**Isovanillic acid**

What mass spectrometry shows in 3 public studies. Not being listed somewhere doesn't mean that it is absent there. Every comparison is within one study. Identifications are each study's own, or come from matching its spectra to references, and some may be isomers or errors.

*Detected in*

- fruit (Eriobotrya japonica) [1 study]
- blood serum (Homo sapiens) [1 study]
- urine (Rattus norvegicus) [1 study]